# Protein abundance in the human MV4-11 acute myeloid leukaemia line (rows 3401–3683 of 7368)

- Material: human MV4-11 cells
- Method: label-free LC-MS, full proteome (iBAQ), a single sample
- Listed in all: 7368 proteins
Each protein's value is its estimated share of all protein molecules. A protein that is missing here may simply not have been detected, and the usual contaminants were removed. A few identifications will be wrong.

- PAG1, Phosphoprotein associated with glycosphingolipid-enriched microdomains 1 | 19 ppm
- WDR26, WD repeat-containing protein 26 | 19 ppm
- PGM3, Phosphoacetylglucosamine mutase | 19 ppm
- GBF1, Golgi-specific brefeldin A-resistance guanine nucleotide exchange factor 1 | 19 ppm
- SCRN1, Secernin-1 | 19 ppm
- TGOLN2, Trans-Golgi network integral membrane protein 2 | 19 ppm
- GATM, Glycine amidinotransferase, mitochondrial | 19 ppm
- INTS10, Integrator complex subunit 10 | 19 ppm
- PTPN2, Tyrosine-protein phosphatase non-receptor type 2 | 19 ppm
- ABHD16A, Phosphatidylserine lipase ABHD16A | 19 ppm
- ARID2, AT-rich interactive domain-containing protein 2 | 19 ppm
- KANSL2, KAT8 regulatory NSL complex subunit 2 | 19 ppm
- TMEM219, Insulin-like growth factor-binding protein 3 receptor | 19 ppm
- TBC1D10B, TBC1 domain family member 10B | 19 ppm
- TFB1M, Dimethyladenosine transferase 1, mitochondrial | 19 ppm
- SLMAP, Sarcolemmal membrane-associated protein | 19 ppm
- USP24, Ubiquitin carboxyl-terminal hydrolase 24 | 19 ppm
- AP3M2, AP-3 complex subunit mu-2 | 19 ppm
- ARFGAP1, ADP-ribosylation factor GTPase-activating protein 1 | 19 ppm
- P3H1, Prolyl 3-hydroxylase 1 | 19 ppm
- USE1, Vesicle transport protein USE1 | 19 ppm
- TMEM30A, Cell cycle control protein 50A | 19 ppm
- TBC1D13, TBC1 domain family member 13 | 19 ppm
- AVL9, Late secretory pathway protein AVL9 homolog | 19 ppm
- FRYL, Protein furry homolog-like | 19 ppm
- CLP1, Polyribonucleotide 5'-hydroxyl-kinase Clp1 | 19 ppm
- JAK1, Tyrosine-protein kinase JAK1 | 19 ppm
- CD300A, CMRF35-like molecule 8 | 19 ppm
- FGD3, FYVE, RhoGEF and PH domain-containing protein 3 | 19 ppm
- CCDC90B, Coiled-coil domain-containing protein 90B, mitochondrial | 19 ppm
- RAB3GAP1, Rab3 GTPase-activating protein catalytic subunit | 19 ppm
- SMARCA2, SWI/SNF-related matrix-associated actin-dependent regulator of chromatin subfamily A member 2 | 19 ppm
- JTB, Protein JTB | 19 ppm
- SUMF1, Formylglycine-generating enzyme | 19 ppm
- NT5DC2, 5'-nucleotidase domain-containing protein 2 | 19 ppm
- IRAG2, Inositol 1,4,5-triphosphate receptor associated 2 | 19 ppm
- PBXIP1, Pre-B-cell leukemia transcription factor-interacting protein 1 | 19 ppm
- PBX3, Pre-B-cell leukemia transcription factor 3 | 19 ppm
- TRAFD1, TRAF-type zinc finger domain-containing protein 1 | 19 ppm
- FOCAD, Focadhesin | 19 ppm
- HDAC6, Protein deacetylase HDAC6 | 19 ppm
- FBXO22, F-box only protein 22 | 19 ppm
- WAC, WW domain-containing adapter protein with coiled-coil | 19 ppm
- MRPS17, Small ribosomal subunit protein uS17m | 19 ppm
- TK2, Thymidine kinase 2, mitochondrial | 19 ppm
- ARHGAP18, Rho GTPase-activating protein 18 | 19 ppm
- FUCA1, Tissue alpha-L-fucosidase | 19 ppm
- RTTN, Rotatin | 19 ppm
- MACF1, Microtubule-actin cross-linking factor 1, isoforms 1/2/3/4/5 | 19 ppm
- ATXN7L3B, Ataxin-7-like protein 3B | 19 ppm
- AKAP8, A-kinase anchor protein 8 | 19 ppm
- VAV2, Guanine nucleotide exchange factor VAV2 | 19 ppm
- LETMD1, LETM1 domain-containing protein 1 | 19 ppm
- SLC4A7, Sodium bicarbonate cotransporter 3 | 19 ppm
- HAUS1, HAUS augmin-like complex subunit 1 | 19 ppm
- DHRS3, Short-chain dehydrogenase/reductase 3 | 19 ppm
- BRD3, Bromodomain-containing protein 3 | 19 ppm
- APTX, Aprataxin | 18 ppm
- SEMA4A, Semaphorin-4A | 18 ppm
- RBCK1, RanBP-type and C3HC4-type zinc finger-containing protein 1 | 18 ppm
- BOP1, Ribosome biogenesis protein BOP1 | 18 ppm
- STRN3, Striatin-3 | 18 ppm
- H7C417, CRAL-TRIO domain-containing protein | 18 ppm
- TLR2, Toll-like receptor 2 | 18 ppm
- PPP3CB, Serine/threonine-protein phosphatase 2B catalytic subunit beta isoform | 18 ppm
- C5orf22, UPF0489 protein C5orf22 | 18 ppm
- RAB4A, Ras-related protein Rab-4A | 18 ppm
- MANBA, Beta-mannosidase | 18 ppm
- MBOAT7, Membrane-bound acylglycerophosphatidylinositol O-acyltransferase MBOAT7 | 18 ppm
- SIRT5, NAD-dependent protein deacylase sirtuin-5, mitochondrial | 18 ppm
- UBE4A, Ubiquitin conjugation factor E4 A | 18 ppm
- ORC2, Origin recognition complex subunit 2 | 18 ppm
- GTPBP10, GTP-binding protein 10 | 18 ppm
- CTCF, Transcriptional repressor CTCF | 18 ppm
- PTK2B, Protein-tyrosine kinase 2-beta | 18 ppm
- AP1G2, AP-1 complex subunit gamma-like 2 | 18 ppm
- ANAPC5, Anaphase-promoting complex subunit 5 | 18 ppm
- YBX3, Y-box-binding protein 3 | 18 ppm
- PDP1, [Pyruvate dehydrogenase [acetyl-transferring]]-phosphatase 1, mitochondrial | 18 ppm
- SCARB1, Scavenger receptor class B member 1 | 18 ppm
- DOCK11, Dedicator of cytokinesis protein 11 | 18 ppm
- WASHC2A, WASH complex subunit 2A | 18 ppm
- BAK1, Bcl-2 homologous antagonist/killer | 18 ppm
- PRKRIP1, PRKR-interacting protein 1 | 18 ppm
- DERL2, Derlin-2 | 18 ppm
- ATP5PF, ATP synthase peripheral stalk subunit F6, mitochondrial | 18 ppm
- NEU1, Sialidase-1 | 18 ppm
- ST3GAL1, CMP-N-acetylneuraminate-beta-galactosamide-alpha-2,3-sialyltransferase 1 | 18 ppm
- LAS1L, Ribosomal biogenesis protein LAS1L | 18 ppm
- MDC1, Mediator of DNA damage checkpoint protein 1 | 18 ppm
- C19orf47, Uncharacterized protein C19orf47 | 18 ppm
- PCIF1, mRNA (2'-O-methyladenosine-N(6)-)-methyltransferase | 18 ppm
- MAP2K6, Dual specificity mitogen-activated protein kinase kinase 6 | 18 ppm
- LRWD1, Leucine-rich repeat and WD repeat-containing protein 1 | 18 ppm
- RBM24/RBM38, RNA-binding protein 24 | 18 ppm
- MRM2, rRNA methyltransferase 2, mitochondrial | 18 ppm
- PJA2, E3 ubiquitin-protein ligase Praja-2 | 18 ppm
- ZMIZ2, Zinc finger MIZ domain-containing protein 2 | 18 ppm
- NDE1, Nuclear distribution protein nudE homolog 1 | 18 ppm
- CPM, Carboxypeptidase M | 18 ppm
- PFDN4, Prefoldin subunit 4 | 18 ppm
- TTC28, Tetratricopeptide repeat protein 28 | 18 ppm
- PLEKHA1, Pleckstrin homology domain-containing family A member 1 | 18 ppm
- ANKRD17, Ankyrin repeat domain-containing protein 17 | 18 ppm
- MAP7D1, MAP7 domain-containing protein 1 | 18 ppm
- CLYBL, Citramalyl-CoA lyase, mitochondrial | 18 ppm
- NUB1, NEDD8 ultimate buster 1 | 18 ppm
- ARPC1A, Actin-related protein 2/3 complex subunit 1A | 18 ppm
- ZFPL1, Zinc finger protein-like 1 | 18 ppm
- ZNF428, Zinc finger protein 428 | 18 ppm
- NUDT2, Bis(5'-nucleosyl)-tetraphosphatase [asymmetrical] | 18 ppm
- VMA12, Vacuolar ATPase assembly protein VMA12 | 18 ppm
- DAGLB, Diacylglycerol lipase-beta | 18 ppm
- RIOK3, Serine/threonine-protein kinase RIO3 | 18 ppm
- TOP2A, DNA topoisomerase 2-alpha | 18 ppm
- POGZ, Pogo transposable element with ZNF domain | 18 ppm
- PITRM1, Presequence protease, mitochondrial | 18 ppm
- PDE7A, High affinity 3',5'-cyclic-AMP phosphodiesterase 7A | 18 ppm
- SFXN2, Sideroflexin-2 | 18 ppm
- ZFTRAF1, Zinc finger TRAF-type-containing protein 1 | 18 ppm
- CNOT6L, CCR4-NOT transcription complex subunit 6-like | 18 ppm
- THOC5, THO complex subunit 5 | 18 ppm
- PPP1R21, Protein phosphatase 1 regulatory subunit 21 | 18 ppm
- DPYD, Dihydropyrimidine dehydrogenase [NADP(+)] | 17 ppm
- GTF3C3, General transcription factor 3C polypeptide 3 | 17 ppm
- TRIM16, Tripartite motif-containing protein 16 | 17 ppm
- KLHL6, Kelch-like protein 6 | 17 ppm
- PPP6R2, Serine/threonine-protein phosphatase 6 regulatory subunit 2 | 17 ppm
- CIB1, Calcium and integrin-binding protein 1 | 17 ppm
- ORC1, Origin recognition complex subunit 1 | 17 ppm
- TRIM38, E3 ubiquitin-protein ligase TRIM38 | 17 ppm
- SLC67A1, Solute carrier family 67 member A1 | 17 ppm
- MVP, Major vault protein | 17 ppm
- SEPSECS, O-phosphoseryl-tRNA(Sec) selenium transferase | 17 ppm
- TAF4, Transcription initiation factor TFIID subunit 4 | 17 ppm
- FES, Tyrosine-protein kinase Fes/Fps | 17 ppm
- ARIH1, E3 ubiquitin-protein ligase ARIH1 | 17 ppm
- EPB41L3, Band 4.1-like protein 3 | 17 ppm
- RTN2, Reticulon-2 | 17 ppm
- LEMD2, LEM domain-containing protein 2 | 17 ppm
- TM9SF2, Transmembrane 9 superfamily member 2 | 17 ppm
- SPECC1, Cytospin-B | 17 ppm
- SCRN3, Secernin-3 | 17 ppm
- LMBRD2, G-protein coupled receptor-associated protein LMBRD2 | 17 ppm
- AGK, Acylglycerol kinase, mitochondrial | 17 ppm
- TMEM209, Transmembrane protein 209 | 17 ppm
- SRCAP, Helicase SRCAP | 17 ppm
- TRIP4, Activating signal cointegrator 1 | 17 ppm
- RIPK2, Receptor-interacting serine/threonine-protein kinase 2 | 17 ppm
- STAM, Signal transducing adapter molecule 1 | 17 ppm
- TFIP11, Tuftelin-interacting protein 11 | 17 ppm
- METTL13, eEF1A lysine and N-terminal methyltransferase | 17 ppm
- BPHL, Serine hydrolase BPHL | 17 ppm
- SGK3, Serine/threonine-protein kinase Sgk3 | 17 ppm
- DDX3Y, ATP-dependent RNA helicase DDX3Y | 17 ppm
- PACC1, Proton-activated chloride channel | 17 ppm
- DYNC1I2, Cytoplasmic dynein 1 intermediate chain 2 | 17 ppm
- EBAG9, Receptor-binding cancer antigen expressed on SiSo cells | 17 ppm
- NCBP3, Nuclear cap-binding protein subunit 3 | 17 ppm
- POP5, Ribonuclease P/MRP protein subunit POP5 | 17 ppm
- MMUT, Methylmalonyl-CoA mutase, mitochondrial | 17 ppm
- ZZEF1, Zinc finger ZZ-type and EF-hand domain-containing protein 1 | 17 ppm
- RIF1, Telomere-associated protein RIF1 | 17 ppm
- TRAPPC2B/TRAPPC2, Trafficking protein particle complex subunit 2B | 17 ppm
- GIMAP4, GTPase IMAP family member 4 | 17 ppm
- BTAF1, TATA-binding protein-associated factor 172 | 17 ppm
- BORCS5, BLOC-1-related complex subunit 5 | 17 ppm
- PTPN9, Tyrosine-protein phosphatase non-receptor type 9 | 17 ppm
- TOR1B, Torsin-1B | 17 ppm
- SLC27A4, Long-chain fatty acid transport protein 4 | 17 ppm
- ISCA2, Iron-sulfur cluster assembly 2 homolog, mitochondrial | 17 ppm
- SLC25A12, Electrogenic aspartate/glutamate antiporter SLC25A12, mitochondrial | 17 ppm
- ZC3HC1, Zinc finger C3HC-type protein 1 | 17 ppm
- EIF2AK4, eIF-2-alpha kinase GCN2 | 17 ppm
- UGDH, UDP-glucose 6-dehydrogenase | 17 ppm
- TEX10, Testis-expressed protein 10 | 17 ppm
- TTC5, Tetratricopeptide repeat protein 5 | 17 ppm
- ANKRD13A, Ankyrin repeat domain-containing protein 13A | 17 ppm
- MTRES1, Mitochondrial transcription rescue factor 1 | 17 ppm
- NOL6, Nucleolar protein 6 | 17 ppm
- AACS, Acetoacetyl-CoA synthetase | 17 ppm
- MAP2K4, Dual specificity mitogen-activated protein kinase kinase 4 | 17 ppm
- NOC4L, Nucleolar complex protein 4 homolog | 17 ppm
- AHCTF1, Protein ELYS | 17 ppm
- INTS3, Integrator complex subunit 3 | 17 ppm
- PBX2, Pre-B-cell leukemia transcription factor 2 | 17 ppm
- LACTB, Serine beta-lactamase-like protein LACTB, mitochondrial | 17 ppm
- MAPK7, Mitogen-activated protein kinase 7 | 17 ppm
- SLC30A7, Zinc transporter 7 | 17 ppm
- RFC1, Replication factor C subunit 1 | 17 ppm
- LCLAT1, Lysocardiolipin acyltransferase 1 | 17 ppm
- NIP7, 60S ribosome subunit biogenesis protein NIP7 homolog | 17 ppm
- RSBN1, Lysine-specific demethylase 9 | 17 ppm
- VPS26C, Vacuolar protein sorting-associated protein 26C | 17 ppm
- MRM1, rRNA methyltransferase 1, mitochondrial | 17 ppm
- PPP2CB, Serine/threonine-protein phosphatase 2A catalytic subunit beta isoform | 17 ppm
- PEX13, Peroxisomal membrane protein PEX13 | 17 ppm
- PPIL2, RING-type E3 ubiquitin-protein ligase PPIL2 | 17 ppm
- CDK7, Cyclin-dependent kinase 7 | 17 ppm
- XPNPEP3, Xaa-Pro aminopeptidase 3 | 17 ppm
- RMC1, Regulator of MON1-CCZ1 complex | 17 ppm
- NDUFAF8, NADH dehydrogenase [ubiquinone] 1 alpha subcomplex assembly factor 8 | 17 ppm
- RRAGA/RRAGB, Ras-related GTP-binding protein A | 17 ppm
- UBE3C, Ubiquitin-protein ligase E3C | 17 ppm
- ARL2BP, ADP-ribosylation factor-like protein 2-binding protein | 17 ppm
- MBLAC2, Acyl-coenzyme A thioesterase MBLAC2 | 17 ppm
- P4HA1, Prolyl 4-hydroxylase subunit alpha-1 | 17 ppm
- NBAS, NBAS subunit of NRZ tethering complex | 17 ppm
- ACP2, Lysosomal acid phosphatase | 17 ppm
- GDAP1, Ganglioside-induced differentiation-associated protein 1 | 16 ppm
- STK38, Serine/threonine-protein kinase 38 | 16 ppm
- VLDLR, Very low-density lipoprotein receptor | 16 ppm
- GIMAP1, GTPase IMAP family member 1 | 16 ppm
- ZMYND8, MYND-type zinc finger-containing chromatin reader ZMYND8 | 16 ppm
- PPP6R3, Serine/threonine-protein phosphatase 6 regulatory subunit 3 | 16 ppm
- NUDT11/NUDT10, Diphosphoinositol polyphosphate phosphohydrolase 3-beta | 16 ppm
- GSE1, Genetic suppressor element 1 | 16 ppm
- RAB11FIP1, Rab11 family-interacting protein 1 | 16 ppm
- ERCC3, General transcription and DNA repair factor IIH helicase/translocase subunit XPB | 16 ppm
- LIN7C, Protein lin-7 homolog C | 16 ppm
- ANO6, Anoctamin-6 | 16 ppm
- CBL, E3 ubiquitin-protein ligase CBL | 16 ppm
- NRM, Nurim | 16 ppm
- OXR1, Oxidation resistance protein 1 | 16 ppm
- AQR, RNA helicase aquarius | 16 ppm
- RIOX1, Ribosomal oxygenase 1 | 16 ppm
- SPC24, Kinetochore protein Spc24 | 16 ppm
- TFB2M, Dimethyladenosine transferase 2, mitochondrial | 16 ppm
- EGLN1, Egl nine homolog 1 | 16 ppm
- RAB2B, Ras-related protein Rab-2B | 16 ppm
- INTS11, Integrator complex subunit 11 | 16 ppm
- TBK1, Serine/threonine-protein kinase TBK1 | 16 ppm
- CIAO3, Cytosolic iron-sulfur assembly component 3 | 16 ppm
- ACTR8, Actin-related protein 8 | 16 ppm
- FARS2, Phenylalanine--tRNA ligase, mitochondrial | 16 ppm
- SLC25A46, Mitochondrial outer membrane protein SLC25A46 | 16 ppm
- BCL10, B-cell lymphoma/leukemia 10 | 16 ppm
- KLC4, Kinesin light chain 4 | 16 ppm
- MYH10, Myosin-10 | 16 ppm
- UXS1, UDP-glucuronic acid decarboxylase 1 | 16 ppm
- IAH1, Isoamyl acetate-hydrolyzing esterase 1 homolog | 16 ppm
- MLLT1, Protein ENL | 16 ppm
- USP48, Ubiquitin carboxyl-terminal hydrolase 48 | 16 ppm
- F11R, Junctional adhesion molecule A | 16 ppm
- AGAP3, Arf-GAP with GTPase, ANK repeat and PH domain-containing protein 3 | 16 ppm
- TSEN34, tRNA-splicing endonuclease subunit Sen34 | 16 ppm
- HMGN5, High mobility group nucleosome-binding domain-containing protein 5 | 16 ppm
- RASAL2, Ras GTPase-activating protein nGAP | 16 ppm
- RBM34, RNA-binding protein 34 | 16 ppm
- IMP3, U3 small nucleolar ribonucleoprotein protein IMP3 | 16 ppm
- ZWINT, Outer kinetochore KNL1 complex subunit ZWINT | 16 ppm
- TRPT1, tRNA 2'-phosphotransferase 1 | 16 ppm
- MTMR6, Phosphatidylinositol-3,5-bisphosphate 3-phosphatase MTMR6 | 16 ppm
- COG6, Conserved oligomeric Golgi complex subunit 6 | 16 ppm
- MFN2, Mitofusin-2 | 16 ppm
- SLAIN1, SLAIN motif-containing protein 1 | 16 ppm
- MTERF3, Transcription termination factor 3, mitochondrial | 16 ppm
- EXOC4, Exocyst complex component 4 | 16 ppm
- CLASP1, CLIP-associating protein 1 | 16 ppm
- CWC22, Pre-mRNA-splicing factor CWC22 homolog | 16 ppm
- ANKMY2, Ankyrin repeat and MYND domain-containing protein 2 | 16 ppm
- MARS2, Methionine--tRNA ligase, mitochondrial | 16 ppm
- GRB10, Growth factor receptor-bound protein 10 | 16 ppm
- AP1S1, AP-1 complex subunit sigma-1A | 16 ppm
- MITD1, MIT domain-containing protein 1 | 16 ppm
- YEATS4, YEATS domain-containing protein 4 | 16 ppm
- RBM5, RNA-binding protein 5 | 16 ppm
- PPDPF, Pancreatic progenitor cell differentiation and proliferation factor | 16 ppm
- TMEM245, Transmembrane protein 245 | 16 ppm
- RABGAP1, Rab GTPase-activating protein 1 | 16 ppm
- RXRB, Retinoic acid receptor RXR-beta | 16 ppm
- GTPBP6, Putative GTP-binding protein 6 | 16 ppm
- NDUFB5, NADH dehydrogenase [ubiquinone] 1 beta subcomplex subunit 5, mitochondrial | 16 ppm
- CARD8, Caspase recruitment domain-containing protein 8 | 16 ppm
- NUSAP1, Nucleolar and spindle-associated protein 1 | 16 ppm
- VWA5A, von Willebrand factor A domain-containing protein 5A | 16 ppm
- RHPN1, Rhophilin-1 | 16 ppm
- ORC3, Origin recognition complex subunit 3 | 16 ppm
- UNK, RING finger protein unkempt homolog | 16 ppm
- CCR2, C-C chemokine receptor type 2 | 16 ppm
- EAF1, ELL-associated factor 1 | 16 ppm
- SUGP2, SURP and G-patch domain-containing protein 2 | 16 ppm
- PTGFRN, Prostaglandin F2 receptor negative regulator | 16 ppm